Lipidome of mouse bone marrow-derived macrophages after 48 h TLR7 stimulation versus mock treatment

Macrophages grown from C57BL/6J mouse bone marrow were treated for 48 h with a Toll-like receptor 7 (TLR7) ligand or given a media change as a mock treatment. TLR7 recognizes single-stranded RNA in endosomes and signals through MyD88. Lipid species were measured by shotgun mass spectrometry and normalized to cell number.

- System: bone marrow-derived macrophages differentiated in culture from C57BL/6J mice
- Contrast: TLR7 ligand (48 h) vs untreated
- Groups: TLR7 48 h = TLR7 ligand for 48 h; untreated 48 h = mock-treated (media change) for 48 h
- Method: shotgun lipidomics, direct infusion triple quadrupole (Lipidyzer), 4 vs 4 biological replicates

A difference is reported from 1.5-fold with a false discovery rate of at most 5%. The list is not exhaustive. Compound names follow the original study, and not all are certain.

Of 619 compounds tested, 508 were higher and 11 lower in “TLR7 48 h” than in “untreated 48 h”.

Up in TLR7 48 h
name	factor
TG 16:0_31:1	46x
TG 16:0_31:0	42x
TG 14:0_33:1	41x
TG 16:0_33:1	31x
TG 18:1_31:0	31x
TG 14:0_31:0	27x
TG 18:1_31:1	26x
TG 16:0_33:2	25x
TG 14:0_32:1	24x
TG 14:0_35:2	23x
TG 14:0_33:0	23x
TG 18:1_29:0	23x
TG 14:0_30:0	22x
TG 14:0_32:0	20x
TG 18:0_31:0	19x
TG 15:0_34:1	19x
TG 16:0_30:1	19x
TG 15:0_32:0	19x
TG 16:0_29:0	19x
TG 15:0_32:1	19x
TG 14:0_35:1	18x
TG 18:1_33:1	18x
TG 16:0_33:0	18x
PC 16:0/14:1	18x
PE 14:0/16:1	18x
TG 16:0_30:0	18x
TG 16:1_33:1	18x
TG 16:1_30:0	17x
TG 18:1_30:1	16x
TG 16:1_31:0	16x
TG 16:1_32:1	16x
TG 16:0_32:2	15x
TG 14:0_34:1	15x
PE 16:0/16:1	15x
TG 16:0_32:1	15x
TG 15:0_34:0	14x
TG 22:6_33:1	14x
TG 18:1_30:0	14x
TG 18:0_33:1	14x
TG 18:1_33:0	13x
TG 15:0_36:2	13x
PE 18:0/14:1	13x
TG 14:0_34:2	13x
TG 16:0_35:2	13x
TG 16:0_35:1	12x
TG 16:1_32:0	12x
TG 16:1_33:0	12x
TG 20:1_30:0	11x
PE O-16:0/16:1	11x
TG 16:1_34:2	11x
TG 15:0_36:1	11x
TG 18:1_32:1	11x
TG 16:1_35:2	11x
PE P-16:0/16:1	11x
TG 14:0_34:0	10x
TG 18:1_28:0	10x
TG 15:0_34:2	10x
PE 16:0/20:5	10x
TG 16:0_32:0	10x
TG 18:1_32:2	10x
PC 18:1/14:1	9.9x
TG 16:1_34:1	9.8x
TG 18:0_30:0	9.6x
TG 18:0_33:0	9.5x
TG 17:0_32:1	9.4x
TG 16:0_34:2	9.4x
PE O-16:0/16:0	9.2x
DG 14:0_16:0	9.1x
TG 16:0_36:7	9.1x
TG 14:0_36:2	9x
TG 15:0_30:0	8.9x
TG 18:0_30:1	8.9x
TG 20:1_32:1	8.6x
PE 18:0/16:1	8.5x
PC 14:0/14:0	8.5x
PE 14:0/18:1	8.3x
TG 16:0_34:1	8.1x
TG 16:0_35:0	8x
TG 18:0_32:2	7.9x
TG 18:1_34:6	7.5x
TG 17:0_32:0	7.5x
PE 17:0/16:1	7.4x
TG 16:1_36:2	7.4x
PE 16:0/14:0	7.3x
TG 16:1_35:1	7.3x
TG 18:1_32:0	7.3x
PE 14:0/18:2	7.2x
TG 18:1_34:2	7.2x
DG 16:0_16:0	7.1x
PE O-18:0/16:1	6.9x
TG 14:0_36:1	6.9x
PE 18:1/16:1	6.8x
TG 18:0_32:1	6.8x
TG 16:0_37:1	6.7x
PE 16:0/18:2	6.7x
PE O-16:0/18:0	6.7x
TG 16:0_37:2	6.6x
TG 12:0_32:1	6.6x
TG 14:0_38:2	6.6x
DG 16:0_16:1	6.6x
TG 18:1_35:0	6.5x
TG 16:0_37:4	6.5x
DG 16:1_18:0	6.5x
TG 16:0_36:2	6.4x
HexCer 18:1;O2/16:0	6.3x
TG 14:0_36:0	6.3x
TG 20:0_32:0	6.3x
TG 16:0_40:1	6.2x
TG 20:1_32:0	6.2x
TG 16:0_40:2	6.2x
PE O-16:0/18:1	6.2x
TG 18:1_34:1	6.1x
HexCer with a 26:0 acyl chain	6.1x
TG 18:1_35:1	6.1x
TG 18:1_37:1	6.1x
HexCer with a 26:1 acyl chain	6x
TG 16:1_34:0	6x
TG 16:0_37:0	5.8x
TG 17:0_34:1	5.8x
PC 14:0/16:1	5.7x
DG 16:1_18:1	5.7x
TG 12:0_34:2	5.6x
PE P-18:1/16:1	5.5x
TG 16:0_38:0	5.5x
TG 20:4_33:1	5.5x
PC 16:0/16:1	5.4x
PE P-14:0/18:1	5.3x
CE 14:0	5.3x
Cer 18:1;O2/26:1	5.3x
TG 16:1_36:1	5.2x
PE P-18:0/16:1	5.2x
TG 16:0_34:0	5.2x
PE O-16:0/18:2	5.1x
PC 16:0/12:0	5.1x
PE P-16:0/18:2	5.1x
PC 17:0/16:1	5.1x
TG 17:0_34:2	5x
TG 20:1_34:2	5x
TG 16:0_34:3	5x
PE 14:0/20:4	5x
PE 16:0/18:1	5x
TG 18:2_32:1	5x
TG 18:0_32:0	5x
TG 18:0_34:2	4.9x
PC 15:0/16:1	4.9x
TG 18:1_36:2	4.9x
TG 20:1_34:1	4.8x
TG 16:1_36:7	4.8x
TG 16:0_36:4	4.8x
TG 18:1_40:1	4.8x
PE 18:2/14:1	4.7x
TG 18:1_40:2	4.7x
TG 22:6_32:1	4.7x
PC 18:0/16:1	4.7x
PC 18:1/16:1	4.7x
TG 17:0_34:0	4.6x
PE 18:1/14:1	4.6x
Hex2Cer 16:0	4.6x
PE 16:0/20:4	4.6x
TG 16:1_38:2	4.6x
PE 18:0/14:0	4.6x
DG 14:0_18:1	4.6x
TG 14:1_34:1	4.6x
TG 16:0_38:2	4.6x
PC 14:0/18:1	4.5x
TG 18:1_37:4	4.5x
PE P-16:0/18:1	4.5x
HexCer with a 24:1 acyl chain	4.5x
TG 12:0_34:1	4.5x
DG 18:0_18:1	4.4x
TG 16:0_36:1	4.4x
PE 16:0/16:0	4.4x
TG 20:4_32:0	4.4x
TG 20:0_34:1	4.4x
TG 18:0_35:1	4.3x
TG 22:5_30:0	4.3x
TG 16:0_38:1	4.2x
PE O-16:0/20:1	4.2x
TG 17:0_36:2	4.2x
TG 18:1_37:2	4.2x
PE 18:0/16:0	4.2x
PE P-16:1/18:1	4.2x
PE 17:0/18:2	4.2x
PC 12:0/18:1	4.2x
TG 16:0_37:3	4.1x
TG 12:0_36:4	4.1x
DG 16:0_18:1	4.1x
PE 18:1/20:5	4x
PE P-16:0/18:0	4x
PC 20:0/16:1	4x
PE 18:1/18:2	4x
TG 22:5_32:1	3.9x
TG 16:0_36:3	3.9x
PE 18:0/20:5	3.9x
TG 16:0_38:6	3.9x
TG 20:4_32:1	3.9x
DG 16:0_18:0	3.9x
PE 16:0/20:3	3.9x
PE 18:1/18:3	3.9x
TG 20:2_32:1	3.8x
TG 16:1_36:0	3.8x
TG 12:0_34:0	3.8x
CE 18:1	3.8x
TG 18:2_32:0	3.8x
TG 18:1_34:0	3.8x
TG 18:0_34:1	3.8x
PE 16:0/17:0	3.7x
PE 18:0/18:3	3.7x
HexCer with a 24:0 acyl chain	3.7x
TG 20:1_36:2	3.7x
PE 18:0/18:2	3.7x
TG 18:1_36:1	3.7x
TG 18:2_34:1	3.7x
TG 16:0_36:0	3.7x
TG 22:5_36:4	3.7x
TG 20:0_36:2	3.7x
PC 14:0/18:2	3.6x
LPE 16:0	3.6x
PE O-18:0/18:2	3.6x
PE P-18:0/18:0	3.6x
TG 20:4_34:1	3.6x
Hex2Cer 24:1	3.5x
PE P-18:1/18:2	3.5x
TG 16:0_38:5	3.5x
PE 18:2/16:1	3.5x
TG 22:6_32:0	3.5x
TG 18:2_34:2	3.5x
TG 18:1_38:0	3.5x
TG 18:1_34:3	3.5x
PC 14:0/20:1	3.5x
TG 18:1_36:4	3.5x
TG 17:0_36:1	3.5x
PC 18:0/12:0	3.5x
PE 16:0/22:4	3.5x
Cer 18:0;O2/16:0	3.4x
PE O-18:0/18:1	3.4x
LPE 16:1	3.4x
TG 22:5_32:0	3.4x
TG 12:0_24:0	3.4x
TG 16:1_36:3	3.4x
PE 14:0/20:3	3.3x
TG 18:1_36:5	3.3x
TG 22:4_32:0	3.3x
PC 16:0/14:0	3.3x
PC 16:0/18:1	3.3x
Cer 18:0;O2/24:0	3.3x
PE 18:1/18:1	3.3x
PE 16:0/22:6	3.3x
TG 20:3_32:1	3.2x
CE 20:1	3.2x
Cer 18:1;O2/16:0	3.2x
TG 18:1_38:2	3.2x
TG 17:0_30:0	3.2x
TG 16:0_38:4	3.2x
CE 15:0	3.2x
TG 14:0_38:4	3.2x
Cer 18:1;O2/24:0	3.2x
HexCer with a 22:1 acyl chain	3.1x
TG 16:0_40:7	3.1x
DG 18:1_18:1	3.1x
TG 18:0_36:2	3.1x
TG 22:6_34:1	3x
TG 22:6_34:2	3x
PE 16:0/20:1	3x
TG 22:4_32:1	3x
TG 20:1_34:0	3x
PE P-18:1/18:1	3x
PC 16:0/18:3	3x
PE 15:0/22:5	3x
PE 15:0/18:1	3x
TG 12:0_36:3	3x
CE 16:1	3x
PE P-18:0/18:1	3x
PE 18:0/18:1	3x
TG 18:1_36:3	2.9x
PE 16:0/22:5	2.9x
PE P-18:1/20:5	2.9x
TG 20:4_33:0	2.9x
TG 20:1_36:1	2.9x
TG 18:0_36:4	2.9x
PE P-16:0/20:5	2.8x
TG 12:0_36:2	2.8x
TG 18:1_29:1	2.8x
PE P-16:0/20:1	2.8x
PE 16:0/20:2	2.8x
DG 18:1_22:4	2.8x
TG 18:1_28:1	2.8x
PE 17:0/18:1	2.8x
TG 20:2_32:0	2.8x
TG 18:1_37:3	2.8x
CE 16:0	2.8x
PE P-16:0/18:3	2.8x
PE P-18:0/18:2	2.8x
TG 18:1_36:0	2.8x
CE 17:0	2.8x
Cer 18:1;O2/22:1	2.7x
TG 18:1_38:5	2.7x
TG 20:4_34:0	2.7x
CE 18:0	2.7x
PE O-18:0/20:5	2.7x
LPC 16:1	2.7x
PE O-18:0/18:0	2.7x
PE 18:0/17:0	2.7x
TG 18:1_38:6	2.7x
PE 14:0/22:4	2.7x
TG 16:1_38:4	2.7x
PE 16:0/22:1	2.7x
Hex2Cer 24:0	2.7x
PE O-16:0/20:2	2.7x
PE 17:0/22:5	2.7x
TG 16:1_38:5	2.7x
TG 16:0_40:4	2.7x
DG 18:1_20:1	2.6x
TG 16:0_40:5	2.6x
TG 20:4_36:1	2.6x
PC 16:0/20:1	2.6x
TG 16:0_40:6	2.6x
TG 22:4_34:1	2.6x
PE P-18:2/18:2	2.6x
TG 20:4_34:2	2.6x
PE 18:0/15:0	2.6x
PC 20:0/18:1	2.6x
PE 17:0/20:3	2.6x
PC 18:2/16:1	2.6x
TG 18:0_34:0	2.5x
LPE 18:2	2.5x
PC 16:0/18:2	2.5x
FA 16:1	2.5x
TG 16:1_38:3	2.5x
PC 18:0/20:1	2.5x
TG 20:3_32:0	2.5x
Cer 18:0;O2/22:0	2.5x
PE P-18:1/18:0	2.4x
Cer 18:1;O2/24:1	2.4x
PE O-16:0/20:5	2.4x
DG 16:0_18:2	2.4x
PE O-18:0/16:0	2.4x
TG 20:2_34:1	2.4x
TG 22:5_34:1	2.4x
TG 14:1_36:2	2.4x
TG 18:0_38:5	2.4x
TG 20:4_36:2	2.4x
TG 16:0_38:3	2.4x
TG 18:2_34:0	2.4x
Cer 18:0;O2/24:1	2.4x
Cer 18:1;O2/14:0	2.4x
TG 18:2_36:1	2.4x
PE P-16:0/16:0	2.4x
TG 18:0_36:0	2.3x
TG 18:0_36:3	2.3x
CE 22:1	2.3x
TG 18:0_36:1	2.3x
PE 17:0/20:4	2.3x
FA 14:0	2.3x
TG 18:1_40:7	2.3x
TG 12:0_36:1	2.3x
HexCer 18:1;O2/18:0	2.3x
TG 22:5_36:1	2.3x
Cer 18:1;O2/18:0	2.3x
TG 17:0_36:3	2.3x
Cer 18:1;O2/22:0	2.3x
PE 18:1/20:4	2.3x
PC 18:1/20:1	2.3x
Cer 18:1;O2/20:0	2.3x
TG 22:6_36:1	2.3x
LPC 14:0	2.3x
PC 18:0/18:1	2.2x
HexCer with a 22:0 acyl chain	2.2x
TG 18:1_38:4	2.2x
TG 16:0_40:3	2.2x
PE O-18:0/20:1	2.2x
PC 16:0/20:5	2.2x
PE P-18:1/20:1	2.2x
TG 22:5_34:0	2.2x
TG 18:0_40:6	2.2x
PE O-16:0/22:1	2.2x
PC 16:0/22:1	2.2x
TG 20:1_36:3	2.2x
PE P-16:0/20:2	2.2x
PE 18:2/20:1	2.2x
PE 18:1/20:1	2.2x
TG 18:2_36:2	2.2x
PE P-18:0/16:0	2.2x
TG 22:6_34:0	2.2x
PC 18:0/14:0	2.2x
TG 18:1_40:5	2.2x
CE 18:2	2.2x
PE P-18:1/18:3	2.2x
PE 17:0/22:6	2.2x
PE 17:0/22:4	2.1x
LPE 17:0	2.1x
TG 18:1_40:4	2.1x
TG 18:0_38:2	2.1x
PE 18:0/18:0	2.1x
DG 16:0_20:4	2.1x
TG 20:4_35:1	2.1x
TG 18:1_38:3	2.1x
LPE 18:1	2.1x
TG 18:1_40:6	2.1x
TG 18:0_38:6	2.1x
PC 15:0/18:1	2.1x
DG 18:0_22:6	2.1x
PC 17:0/18:1	2.1x
PE 18:0/22:4	2x
TG 22:6_36:2	2x
PE P-18:0/18:3	2x
HexCer 18:1;O2/18:1	2x
TG 20:2_36:2	2x
PE P-18:0/20:5	2x
PE 18:0/22:6	2x
TG 20:3_34:1	2x
PE O-16:0/22:6	2x
PC 14:0/20:2	2x
PE O-16:0/20:3	2x
TG 18:0_40:7	1.9x
PE 18:1/22:4	1.9x
PC 18:0/18:0	1.9x
DG 20:0_20:0	1.9x
HexCer 18:1;O2/20:0	1.9x
PE 18:0/20:1	1.9x
TG 22:4_34:0	1.9x
CE 18:3	1.9x
LPE 18:0	1.9x
PE O-16:0/20:4	1.9x
PE 18:1/20:3	1.9x
PE P-18:1/20:2	1.9x
PE 18:0/20:4	1.9x
PE 18:2/18:2	1.9x
FA 22:1	1.9x
PC 18:1/18:1	1.9x
FA 16:0	1.9x
PE 18:0/22:2	1.8x
PC 16:0/18:0	1.8x
PE 18:1/22:6	1.8x
PE P-16:0/22:1	1.8x
PE P-18:0/20:1	1.8x
PE P-16:0/20:3	1.8x
PC 16:0/22:6	1.8x
DG 18:1_20:2	1.8x
FA 15:0	1.8x
TG 22:5_36:2	1.8x
TG 16:1_40:6	1.8x
PE O-16:0/22:2	1.8x
DG 18:0_18:2	1.8x
PE 18:1/22:5	1.8x
PE 18:1/22:1	1.8x
CE 20:0	1.7x
PE P-16:0/22:6	1.7x
TG 20:2_34:0	1.7x
PC 16:0/20:2	1.7x
FA 18:1	1.7x
TG 18:0_38:4	1.7x
TG 22:5_38:5	1.7x
SM 18:1;O2/14:0	1.7x
PE O-18:0/22:1	1.7x
PE P-16:0/22:4	1.7x
DG 16:0_22:6	1.7x
PE 18:0/22:5	1.7x
TG 18:2_35:2	1.7x
PE P-18:1/22:6	1.7x
LPE 15:0	1.6x
PE O-16:0/22:4	1.6x
PC 15:0/18:2	1.6x
FA 17:0	1.6x
TG 20:3_34:0	1.6x
CE 20:5	1.6x
PE 18:1/22:2	1.6x
TG 18:2_36:0	1.6x
PC 14:0/22:5	1.6x
TG 20:4_38:2	1.6x
SM 18:1;O2/26:0	1.6x
FA 20:5	1.6x
PE P-18:1/20:3	1.6x
PC 18:1/18:3	1.6x
TG 20:2_36:1	1.6x
PE O-18:0/22:6	1.6x
PE O-18:0/20:2	1.6x
PE 18:0/20:3	1.6x
TG 20:3_36:1	1.6x
PE O-18:0/20:4	1.6x
PE P-18:1/16:0	1.5x
PC 18:0/18:3	1.5x
PE P-18:0/20:2	1.5x
FA 12:0	1.5x
PE 18:0/20:2	1.5x
CE 22:6	1.5x
PE P-16:0/22:2	1.5x
PC 14:0/20:3	1.5x
FA 20:1	1.5x
FA 18:3	1.5x

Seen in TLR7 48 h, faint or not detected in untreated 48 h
compound	replicates detected
PC 18:0/14:1	4/4
PE 15:0/16:1	4/4
PE 16:0/14:1	4/4
PE P-16:0/14:1	4/4
DG 14:0_16:1	4/4
PC 12:0/16:1	4/4
DG 14:0_14:0	4/4
TG 16:0_28:0	4/4
PE P-14:0/18:0	4/4
PE P-18:0/14:1	4/4
PE P-18:1/14:1	4/4
PE 14:0/20:1	4/4
TG 16:1_31:1	4/4
PE 14:0/14:0	4/4
TG 14:0_33:2	4/4
TG 16:0_39:1	4/4
TG 18:0_28:0	4/4
TG 16:1_30:1	4/4

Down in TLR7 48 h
metabolite	factor
CE 22:4	2.7x
LPC 20:4	2.4x
PC 18:0/20:4	1.9x
PC 18:1/20:4	1.7x
PC 18:2/20:4	1.6x
PC 18:0/20:3	1.6x
PC 18:1/20:3	1.6x
PC 17:0/20:4	1.5x

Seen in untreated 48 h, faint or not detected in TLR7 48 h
molecule	replicates detected
PC 20:0/20:4	4/4
PC 18:2/20:2	4/4
LPC 20:3	4/4

Triacylglycerols and phospholipids carrying myristate (14:0), myristoleate (14:1) or palmitoleate (16:1) chains rise sharply, several being detected only after stimulation. Phosphatidylcholines with arachidonate (20:4) or 20:3 chains and lysophosphatidylcholine 20:4 are lower. Triacylglycerols are listed by one identified fatty acid plus the combined composition of the other two chains.